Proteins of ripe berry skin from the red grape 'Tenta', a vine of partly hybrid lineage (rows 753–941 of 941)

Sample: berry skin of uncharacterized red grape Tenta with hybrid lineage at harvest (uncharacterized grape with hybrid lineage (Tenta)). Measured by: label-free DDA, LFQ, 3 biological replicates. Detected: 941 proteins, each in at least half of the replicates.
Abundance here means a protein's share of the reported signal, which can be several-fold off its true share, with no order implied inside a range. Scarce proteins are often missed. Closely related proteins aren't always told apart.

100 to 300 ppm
gene_name	accession	description
G4XGW7	G4XGW7	Isopentenyl diphosphate isomerase II(IPI2)
UVR1	M4N7R5	UV-B receptor 1
VITISV_004873	A5BR81	Polyadenylate-binding protein
VITISV_017226	A5BFQ1	Leucine-rich repeat-containing N-terminal plant-type domain-containing protein
VITISV_018795	A5BCM7	Mitochondrial pyruvate carrier
VITISV_023449	A5BZI9	EF-hand domain-containing protein
VITISV_026634	A5ATS8	Reactive Intermediate Deaminase A, chloroplastic
VITISV_026975	A5BDS1	Pyruvate kinase
VITISV_030234	A5APZ0	Purple acid phosphatase
VITISV_033523	A5AD05	PB1 domain-containing protein
VITISV_037862	A5AFM3	leucine--tRNA ligase
VITISV_039575	A5B9G1	galactinol--sucrose galactosyltransferase
VITISV_043237	A5AZU5	Peptidase A1 domain-containing protein
VIT_00s0225g00130	D7SYR7	Aminotransferase class I/classII large domain-containing protein
VIT_00s0238g00110	F6I7C5	Thioredoxin domain-containing protein
VIT_00s0283g00030	F6HWL2	Calnexin-like 1
VIT_00s0323g00080	F6HHS2	Elongation factor G, chloroplastic
VIT_00s0454g00010	F6I2C8	Subtilisin-like protease SBT5.3
VIT_01s0011g03680	F6HEW0	UspA domain-containing protein
VIT_01s0011g05180	F6HFH0	Bet v I/Major latex protein domain-containing protein
VIT_01s0127g00260	D7TDJ3	ATP citrate synthase
VIT_02s0012g01900	D7TTS6	NAD(P)-binding domain-containing protein
VIT_02s0025g01500	A5BVN4	Nucleoside diphosphate kinase
VIT_02s0025g04210	D7TW56	UDP-glucose 4-epimerase
VIT_02s0025g04560	F6HUI4	Amine oxidase
VIT_03s0017g01240	D7TU94	Uncharacterized protein
VIT_03s0017g01690	F6HTM3	Uncharacterized protein
VIT_03s0038g00290	D7U5K0	V-type proton ATPase subunit a
VIT_03s0038g02830	D7U509	Transportin-1
VIT_03s0038g04750	D7U4I8	UspA domain-containing protein
VIT_03s0063g00820	F6HQD7	Alpha/beta hydrolase fold-3 domain-containing protein
VIT_04s0008g00630	A5BR24	Vacuolar protein sorting-associated protein 32-like 2
VIT_04s0008g02850	D7SU52	Proteasome subunit beta
VIT_04s0023g00410	A5AW35	Photosystem I reaction center subunit XI, chloroplastic
VIT_05s0020g02030	F6HDI5	3-dehydroquinate dehydratase 01
VIT_05s0029g01090	F6GWJ7	Probable glucan 1,3-alpha-glucosidase
VIT_06s0004g04510	A5C0Z3	Heat shock cognate 70 kDa protein
VIT_06s0080g01230	A5ALT5	DnaJ protein-like
VIT_07s0005g00010	D7U252	glutathione transferase
VIT_07s0005g00490	F6HZ52	UDP-glucuronate decarboxylase
VIT_07s0005g00700	F6HZ61	soluble epoxide hydrolase
VIT_07s0005g04920	F6HZU4	Photosystem I reaction center subunit IV B, chloroplastic
VIT_07s0129g00490	F6HSV1	Subtilisin-like protease SBT1.7
VIT_07s0141g00320	F6HWH8	2Fe-2S ferredoxin-type domain-containing protein
VIT_08s0007g01570	F6HKY4	fructose-bisphosphatase
VIT_08s0007g07400	F6HLB4	Glutamate dehydrogenase
VIT_08s0007g08690	D7THV1	HP domain-containing protein
VIT_09s0002g05950	D7U0V9	Cytochrome c domain-containing protein
VIT_09s0002g06790	D7U122	26.5 kDa heat shock protein, mitochondrial
VIT_09s0018g01600	F6HBY3	Nudix hydrolase domain-containing protein
VIT_09s0018g01940	A5B2Z7	Pyruvate dehydrogenase E1 component subunit alpha
VIT_10s0003g02650	A5BD13	60S ribosomal protein L32-1
VIT_10s0003g05630	D7TKQ8	Coatomer subunit epsilon
VIT_11s0016g02990	F6HGX8	arginine--tRNA ligase
VIT_11s0016g03690	D7TBL4	Uncharacterized protein
VIT_12s0028g02020	A5BHJ0	Multiprotein bridging factor 1
VIT_12s0142g00180	F6HNZ3	Peroxisomal and mitochondrial division factor 2
VIT_13s0019g02360	F6HNT7	Delta-1-pyrroline-5-carboxylate synthase
VIT_13s0019g04260	F6HNG8	Serine aminopeptidase S33 domain-containing protein
VIT_13s0019g04410	D7TM83	Dolichyl-diphosphooligosaccharide--protein glycosyltransferase subunit 1
VIT_13s0067g02640	D7T4E7	Alpha-galactosidase
VIT_14s0030g01720	F6HTT7	ChrR-like cupin domain-containing protein
VIT_14s0068g00220	D7SVA4	Eukaryotic translation initiation factor 3 subunit M
VIT_14s0083g01010	D7SMN4	DSBA-like thioredoxin domain-containing protein
VIT_14s0108g01140	F6H5V7	GOLD domain-containing protein
VIT_14s0108g01560	D7SXJ4	Alpha-1,4 glucan phosphorylase
VIT_17s0000g02140	F6GSN7	Ketose-bisphosphate aldolase class-II family protein
VIT_17s0000g04750	F6GTF4	UDP-glycosyltransferase 89B1
VIT_17s0000g08140	F6GSR8	non-specific serine/threonine protein kinase
VIT_18s0001g06370	E0CRP4	Thylakoid lumenal 29 kDa protein, chloroplastic
VIT_18s0001g11140	F6H1E0	Peptidase S9 prolyl oligopeptidase catalytic domain-containing protein
VIT_18s0001g13430	F6GZQ1	Coatomer subunit alpha
VIT_19s0014g01550	F6H1X2	MORF/ORRM1/DAG-like MORF domain-containing protein

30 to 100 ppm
gene	protein_id	protein
ANAT	D7TU67	Anthocyanin acyltransferase
DFR	P51110	Dihydroflavonol 4-reductase
GV-ADH1	Q43690	Alcohol dehydrogenase 1
METK2/METK5	A7NVX9	S-adenosylmethionine synthase 2
nad9	B6VJV5	NADH dehydrogenase subunit 9
VITISV_012280	A5BT43	Chaperone protein ClpB1
VITISV_017917	A5B154	NADH:flavin oxidoreductase/NADH oxidase N-terminal domain-containing protein
VITISV_017989	A5AFA5	AB hydrolase-1 domain-containing protein
VITISV_019712	A5C3P0	Acetyl-coenzyme A synthetase
VITISV_025206	A5BQI3	Alpha-xylosidase 1
VITISV_027853	A5AM26	Protein FLX-like 3
VITISV_030042	A5B5R1	60S acidic ribosomal protein P0
VITISV_031573	A5C8X4	galactinol--sucrose galactosyltransferase
VITISV_035368	A5BUD1	Ras-related protein RIC2
VITISV_040251	A5APP0	MPN domain-containing protein
VITISV_042594	A5BZT2	ATP synthase subunit b', chloroplastic
VIT_00s0220g00130	A5AHT6	Enoyl reductase (ER) domain-containing protein
VIT_00s0317g00130	F6HRR8	60S ribosomal protein L35
VIT_00s0373g00040	F6HJJ4	malate dehydrogenase
VIT_00s0615g00030	F6GZD1	mannitol dehydrogenase
VIT_00s1364g00010	F6I2H0	Isochorismatase-like domain-containing protein
VIT_00s2349g00010	A5C3N2	Mitochondrial uncoupling protein 5
VIT_01s0010g00680	F6HGF1	Histidine kinase/HSP90-like ATPase domain-containing protein
VIT_01s0011g04520	F6HFK7	BRO1 domain-containing protein
VIT_01s0146g00270	D7U5Z9	Delta(3,5)-Delta(2,4)-dienoyl-CoA isomerase, peroxisomal
VIT_02s0012g00180	D7TTJ6	EndoU domain-containing protein
VIT_02s0012g02050	F6HT52	Plastid lipid-associated protein/fibrillin conserved domain-containing protein
VIT_02s0025g01460	D7TVF9	Uncharacterized protein
VIT_02s0025g02440	D7TVP9	Uncharacterized protein
VIT_02s0025g03530	D7TVZ7	Glutamate--cysteine ligase, chloroplastic
VIT_02s0025g04290	A5C9F2	Thaumatin-like protein
VIT_02s0154g00100	D7TN13	transaldolase
VIT_03s0038g00280	F6I1A2	Cysteine protease RD19A
VIT_03s0038g00670	A5BDH7	Fructose-bisphosphate aldolase
VIT_03s0038g02590	F6I0Z2	PCI domain-containing protein
VIT_03s0097g00600	F6HW60	PB1 domain-containing protein
VIT_04s0008g02920	D7SU58	Desiccation-related protein PCC13-62
VIT_04s0008g03600	D7SUC0	Tocopherol cyclase, chloroplastic
VIT_04s0044g01140	D7U4F5	RRM domain-containing protein
VIT_05s0020g02310	F6HDJ6	pyruvate, phosphate dikinase
VIT_05s0029g00240	D7SNS5	Selenium-binding protein 1
VIT_05s0029g01370	D7SNI5	UBA domain-containing protein
VIT_05s0077g01940	D7SYA9	Acyl-CoA dehydrogenase IBR3
VIT_06s0004g00140	D7SLN8	Glucosidase 2 subunit beta
VIT_06s0004g05730	D7SK62	Uncharacterized protein
VIT_06s0004g06390	F6GUS8	Glycosyltransferase
VIT_06s0009g01130	F6HA71	Molybdopterin biosynthesis protein CNX1
VIT_07s0005g00290	F6HZ39	UspA domain-containing protein
VIT_07s0005g02010	D7U2N2	Nitrogen regulatory protein P-II-like
VIT_07s0005g03660	A5BDX1	NECAP PHear domain-containing protein
VIT_07s0005g04130	D7U356	Acid phosphatase 1
VIT_07s0005g04300	F6HZQ7	G3BP-like protein
VIT_07s0005g05850	D7U3G3	Uncharacterized protein
VIT_07s0005g06490	F6I019	60S ribosomal protein L13a-4
VIT_07s0104g01800	D7TP00	glutathione transferase
VIT_07s0141g00710	F6GXM7	40S ribosomal protein S15
VIT_08s0007g01700	D7THC4	Mitochondrial uncoupling protein 1
VIT_08s0007g03390	A5AR17	Cell division protein FtsZ-like 2-1, chloroplastic
VIT_08s0007g03440	D7TJ60	AB hydrolase-1 domain-containing protein
VIT_08s0007g05490	F6HLQ8	Pyruvate kinase
VIT_08s0040g02130	D7TQJ1	t-SNARE coiled-coil homology domain-containing protein
VIT_08s0058g00410	D7SQT8	Ferritin
VIT_08s0058g01350	F6GXW5	Protein fatty acid export 3, chloroplastic
VIT_09s0002g02600	A5BP92	ESCRT-related protein CHMP1A
VIT_09s0002g06660	D7U112	RNA helicase
VIT_10s0405g00030	E0CNP0	Inositol-1-monophosphatase
VIT_11s0016g02950	D7TBE7	Profilin
VIT_11s0016g05580	F6HHA3	MBD domain-containing protein
VIT_11s0065g00360	F6H9P9	Biotin carboxylase
VIT_11s0118g00230	D7T4W1	Synaptotagmin-5
VIT_12s0028g00350	F6H5B8	T-complex protein 1 subunit epsilon
VIT_12s0057g01470	D7TDB5	Ras-related protein RABB1c
VIT_13s0019g02090	D7TLP9	Thylakoid lumenal 15 kDa protein 1, chloroplastic
VIT_13s0067g01290	A5ACP0	Clathrin heavy chain
VIT_13s0067g03300	F6HC66	Leucine aminopeptidase
VIT_13s0073g00250	D7T3C6	Uricase
VIT_13s0106g00620	F6HVQ1	Scaffold protein Nfu/NifU N-terminal domain-containing protein
VIT_13s0156g00640	F6HPW0	non-specific serine/threonine protein kinase
VIT_14s0006g00630	F6HSH9	GST N-terminal domain-containing protein
VIT_14s0006g01410	D7TSR0	fructokinase
VIT_14s0030g02170	A5ALV6	EF-hand domain-containing protein
VIT_14s0060g01920	D7U9X6	PUA domain-containing protein
VIT_14s0066g00800	F6HUX3	DUF1421 domain-containing protein
VIT_14s0068g01760	D7SVM9	Uncharacterized protein
VIT_14s0068g02030	D7SVQ2	Mitochondrial import receptor subunit TOM20
VIT_14s0081g00030	D7TXF5	Pathogenesis-related protein 4
VIT_14s0081g00440	D7TXC7	K Homology domain-containing protein
VIT_14s0108g01370	F6H5L9	Saccharopine dehydrogenase NADP binding domain-containing protein
VIT_14s0171g00400	D7UBG5	Amino acid transporter transmembrane domain-containing protein
VIT_15s0046g03570	F6I6H7	Short-chain dehydrogenase/reductase
VIT_15s0048g00960	F6I369	Transducin beta-like protein 2
VIT_16s0039g01610	D7T7L1	V-type proton ATPase subunit H
VIT_16s0050g00870	F6H6F0	C2 domain-containing protein
VIT_16s0098g00850	F6H775	Caffeic acid 3-O-methyltransferase
VIT_17s0000g03990	F6GTJ2	Protein aspartic protease in guard cell 1
VIT_18s0001g00180	E0CQS1	non-specific serine/threonine protein kinase
VIT_18s0001g00690	A5AJY2	glutathione transferase
VIT_18s0001g06250	F6H0X2	Phospho-2-dehydro-3-deoxyheptonate aldolase
VIT_18s0001g07230	F6H112	Protein CutA, chloroplastic
VIT_18s0001g09570	E0CPN2	NADP-dependent oxidoreductase domain-containing protein
VIT_18s0001g12690	E0CQE7	NmrA-like domain-containing protein
VIT_18s0001g14360	F6H1L2	Tubulin beta chain
VIT_18s0075g00210	D7SRI7	Thioredoxin domain-containing protein
VIT_18s0089g00410	F6GW11	Sucrose-phosphate synthase
VIT_18s0089g01270	F6GVW4	Uncharacterized protein
VIT_18s0122g00050	F6I6Y7	J domain-containing protein
VIT_19s0014g00980	F6H1W5	Folate gamma-glutamyl hydrolase
VIT_19s0014g01570	A5ADJ5	RRM domain-containing protein
VIT_19s0014g01890	F6H1Z5	Enoyl reductase (ER) domain-containing protein
VIT_19s0090g01760	A5BYX3	NADH-ubiquinone oxidoreductase 21kDa subunit N-terminal domain-containing protein
VIT_19s0093g00510	D7TQZ8	(S)-2-hydroxy-acid oxidase

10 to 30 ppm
gene	accession	protein
PsbP2	D7TLZ4	Putative oxygen evolving enhancer protein
VIT_00s0264g00100	F6HAH8	Phospholipase D
VIT_00s0323g00070	A5CBR6	21 kDa protein
VIT_09s0002g03450	F6HY97	TauD/TfdA-like domain-containing protein
VIT_14s0060g00900	F6I4U2	DUF538 domain-containing protein